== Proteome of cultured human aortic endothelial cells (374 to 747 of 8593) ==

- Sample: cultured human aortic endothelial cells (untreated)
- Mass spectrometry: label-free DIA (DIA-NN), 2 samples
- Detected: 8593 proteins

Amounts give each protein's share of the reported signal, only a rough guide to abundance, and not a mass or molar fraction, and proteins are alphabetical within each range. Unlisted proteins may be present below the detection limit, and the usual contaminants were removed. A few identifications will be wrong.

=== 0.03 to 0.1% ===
ADSS2 [P30520]; AHCY [P23526]; AK2 [P54819]; AKR1A1 [P14550]; ALDH1A1 [P00352]; APMAP [Q9HDC9]; APRT [P07741]; ARF3/ARF1 [P61204]; ARF4 [P18085]; ARPC1B [O15143]; ARPC2 [O15144]; ARPC5 [O15511]; ATP1A1 [P05023]; ATP5F1C [P36542]; ATP5MF [P56134]; ATP5PD [O75947].
ATP5PO [P48047]; BAX [Q07812]; BCAP31 [P51572]; BSG [P35613]; C1QBP [Q07021]; CALM1/CALM2/CALM3 [P0DP23]; CAPZA1 [P52907]; CAPZB [P47756]; CCN1 [O00622]; CCN2 [P29279]; CD44 [P16070]; CDC42 [P60953]; CLTA [P09496]; COPA [P53621]; COPB2 [P35606]; CORO1C [Q9ULV4].
COX5B [P10606]; CSE1L [P55060]; CSTB [P04080]; CTTN [Q14247]; CUTA [O60888]; CYB5R3 [P00387]; DBN1 [Q16643]; DDX3X/DDX3Y [O00571]; DDX5 [P17844]; DNAJB4 [Q9UDY4]; DPYSL3 [Q14195]; DPYSL4 [O14531]; DSTN [P60981]; EEA1 [Q15075]; EHD4 [Q9H223]; EIF3K [Q9UBQ5].
EIF4H [Q15056]; EIF6 [P56537]; ELAVL1 [Q15717]; ENG [P17813]; EPPK1/PLEC [P58107]; ERP44 [Q9BS26]; ETFA [P13804]; EZR [P15311]; FASN [P49327]; FBL [P22087]; FLNC [Q14315]; FUBP1 [Q96AE4]; G3BP1 [Q13283]; G6PD [P11413]; GDF15 [Q99988]; GLRX3 [O76003].
GOT2 [P00505]; GSN [P06396]; H2AC20/H2AC18 [Q16777]; H2AZ1/H2AZ2 [P0C0S5]; HADHA [P40939]; HEXB [P07686]; HK1 [P19367]; HM13 [Q8TCT9]; HNRNPL [P14866]; HSPA1A/HSPA1B [P0DMV8]; HSPA1L [P34931]; HSPA4 [P34932]; HTRA1 [Q92743]; HYOU1 [Q9Y4L1]; ICAM2 [P13598]; ILF2 [Q12905].
IMPDH2 [P12268]; IQGAP1 [P46940]; KHDRBS1 [Q07666]; KHSRP [Q92945]; KRT18 [P05783]; LMNB1 [P20700]; LYPLA1 [O75608]; LYPLA2 [O95372]; MCM7 [P33993]; MGST2 [Q99735]; MTPN [P58546]; NACA [E9PAV3]; NAP1L1 [P55209]; NEDD8 [Q15843]; NME1 [P15531]; NONO [Q15233].
NQO1 [P15559]; PA2G4 [Q9UQ80]; PABPC1 [P11940]; PAICS [P22234]; PCBP2 [Q15366]; PCNA [P12004]; PDCD6IP [Q8WUM4]; PDLIM5 [Q96HC4]; PEBP1 [P30086]; PEPD [P12955]; PFKP [Q01813]; PLBD2 [Q8NHP8]; PPA2 [Q9H2U2]; PRKDC [P78527]; PRMT1 [Q99873]; PRXL2A [Q9BRX8].
PSMB1 [P20618]; PUF60 [Q9UHX1]; RAB11A/RAB11B [P62491]; RAC2 [P15153]; RANBP1 [P43487]; RAP1B/RAP1A [P61224]; RBBP4/RBBP7 [Q09028]; RBM3 [P98179]; RBMX/RBMXL1 [P38159]; RCN3 [Q96D15]; RHOA [P61586]; RPL18A [Q02543]; RPS11 [P62280]; RPS29 [P62273]; SCP2 [P22307]; SEC31A [O94979].
SEC61B [P60468]; SEC61G [P60059]; SEPTIN7 [Q16181]; SNRNP70 [P08621]; SNRPD2 [P62316]; SRSF7 [Q16629]; SUB1 [P53999]; TBCA [O75347]; TFPI2 [P48307]; TNPO1 [Q92973]; TNS1 [Q9HBL0]; TOLLIP [Q9H0E2]; TPT1 [P13693]; TUFM [P49411]; TXNL1 [O43396]; UBE2L3 [P68036].
UROD [P06132]; VAPA [Q9P0L0]; YWHAQ [P27348].

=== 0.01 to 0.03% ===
ACAT1 [P24752]; ACP1 [P24666]; ACTR1B/ACTR1A [P42025]; ADRM1 [Q16186]; AHNAK2 [Q8IVF2]; AIMP1 [Q12904]; AIMP2 [Q13155]; ALDH2 [P05091]; ANXA3 [P12429]; AP2M1 [Q96CW1]; AP2S1 [P53680]; APEX1 [P27695]; ARL6IP5 [O75915]; ARPC5L [Q9BPX5]; ATP1B3 [P54709]; ATP2A2 [P16615]; ATP5F1D [P30049]; ATP6V0D1 [P61421]; BASP1 [P80723].
BGN [P21810]; BLMH [Q13867]; BOD1L1 [Q8NFC6]; BZW1 [Q7L1Q6]; CAPZA2 [P47755]; CDH5 [P33151]; CLTCL1/CLTC [P53675]; CNDP2 [Q96KP4]; CNN2 [Q99439]; CNTNAP1 [P78357]; COPB1 [P53618]; COPZ1 [P61923]; CORO1B [Q9BR76]; COTL1 [Q14019]; COX5A [P20674]; COX6C [P09669]; COX7C [P15954]; CPNE1 [Q99829]; CRIP2 [P52943].
CSRP1 [P21291]; CTNNA1 [P35221]; CTNNB1 [P35222]; CTNND1 [O60716]; CTSZ [Q9UBR2]; CYCS [P99999]; DAD1 [P61803]; DCTN2 [Q13561]; DDX1 [Q92499]; DDX17 [Q92841]; DDX21 [Q9NR30]; DDX39B [Q13838]; DLST [P36957]; EDF1 [O60869]; EFEMP1 [Q12805]; EFHD2 [Q96C19]; EIF2S1 [P05198]; EIF2S2 [P20042]; EIF2S3 [P41091].
EIF3C [Q99613]; EIF3F [O00303]; EIF3H [O15372]; EIF4B [P23588]; EIF5B [O60841]; EPRS1 [P07814]; ESD [P10768]; ETF1 [P62495]; ETHE1 [O95571]; EWSR1 [Q01844]; F11R [Q9Y624]; FBLIM1 [Q8WUP2]; FDPS [P14324]; FERMT3 [Q86UX7]; FKBP2 [P26885]; FUS [P35637]; GARS1 [P41250]; GATD3 [P0DPI2]; GBE1 [Q04446].
GET3 [O43681]; GIMAP4 [Q9NUV9]; GLG1 [Q92896]; GLOD4 [Q9HC38]; GLUD1 [P00367]; GNB1 [P62873]; GNB2 [P62879]; GNG12 [Q9UBI6]; GOLGA4 [Q13439]; HDGF [P51858]; HLA-A [P04439]; HMOX1 [P09601]; HNRNPA0 [Q13151]; HNRNPAB [Q99729]; HNRNPF [P52597]; HNRNPH2 [P55795]; HNRNPR [O43390]; HNRNPUL2 [Q1KMD3]; HSD17B10 [Q99714].
IARS1 [P41252]; IDH1 [O75874]; IGF2BP3 [O00425]; IKBIP [Q70UQ0]; IPO5 [O00410]; ITGB4 [P16144]; JPT1 [Q9UK76]; KYAT3 [Q6YP21]; LAP3 [P28838]; LARS1 [Q9P2J5]; LMNB2 [Q03252]; LRPPRC [P42704]; LSM3 [P62310]; LXN [Q9BS40]; MAPK1 [P28482]; MARCKS [P29966]; MARS1 [P56192]; MAT2A [P31153]; MATR3 [P43243].
MMRN2 [Q9H8L6]; MOGS [Q13724]; MT2A/MT1E/MT1X [P02795]; MTHFD1 [P11586]; MYG1 [Q9HB07]; MYO1C [O00159]; MYOF [Q9NZM1]; NAA15 [Q9BXJ9]; NAP1L4 [Q99733]; NARS1 [O43776]; NAXE [Q8NCW5]; NIBAN2 [Q96TA1]; NNMT [P40261]; NOS3 [P29474]; NT5E [P21589]; NUCB2 [P80303]; NUP93 [Q8N1F7]; OLA1 [Q9NTK5]; OTUB1 [Q96FW1].
PAFAH1B1 [P43034]; PAK2 [Q13177]; PAPSS2 [O95340]; PDCD5 [O14737]; PDLIM7 [Q9NR12]; PDS5A [Q29RF7]; PFDN1 [O60925]; PFDN6 [O15212]; PGLS [O95336]; PHGDH [O43175]; PLIN3 [O60664]; POSTN [Q15063]; PPME1 [Q9Y570]; PPP1CB [P62140]; PPP2CB/PPP2CA [P62714]; PRDX4 [Q13162]; PRPF19 [Q9UMS4]; PRSS23 [O95084]; PSMA3 [P25788].
PSMA5 [P28066]; PSMA6 [P60900]; PSMB4 [P28070]; PSMB6 [P28072]; PSMC2 [P35998]; PSMC3 [P17980]; PSMC4 [P43686]; PSMC6 [P62333]; PSMD2 [Q13200]; PSMD8 [P48556]; PTGS1 [P23219]; RAB10 [P61026]; RAB5C [P51148]; RAD23B [P54727]; RALA [P11233]; RCC1 [P18754]; RDX [P35241]; RECQL [P46063]; RPS23 [P62266].
RPS24 [P62847]; RPS27L [Q71UM5]; RRBP1 [Q9P2E9]; RSL1D1 [O76021]; RSU1 [Q15404]; RTCB [Q9Y3I0]; RTRAF [Q9Y224]; RUVBL1 [Q9Y265]; RUVBL2 [Q9Y230]; S100A13 [Q99584]; SAP18 [O00422]; SARNP [P82979]; SDCBP [O00560]; SEC11A [P67812]; SEC23A [Q15436]; SERPINB6 [P35237]; SERPINB9 [P50453]; SF3B1 [O75533]; SHMT2 [P34897].
SKP1 [P63208]; SLC25A24 [Q6NUK1]; SNCA [P37840]; SNRPB [P14678]; SNRPD3 [P62318]; SNRPGP15/SNRPG [A8MWD9]; SNTB2 [Q13425]; SNX3 [O60493]; SPTAN1 [Q13813]; SPTBN1 [Q01082]; SRM [P19623]; SRP14 [P37108]; SRP9 [P49458]; SSB [P05455]; STOML2 [Q9UJZ1]; STRBP [Q96SI9]; STT3A [P46977]; STX12 [Q86Y82]; SYNCRIP [O60506].
TIMM13 [Q9Y5L4]; TMED10 [P49755]; TMED9 [Q9BVK6]; TOR1AIP1 [Q5JTV8]; TPD52L2 [O43399]; TXNDC12 [O95881]; TXNRD1 [Q16881]; U2AF1 [Q01081]; UBE2D3/UBE2D2 [P61077]; UBE2M [P61081]; UFD1 [Q92890]; UGP2 [Q16851]; USP5 [P45974]; VDAC3 [Q9Y277]; VPS26A [O75436]; VTA1 [Q9NP79]; WARS1 [P23381]; YBX1 [P67809].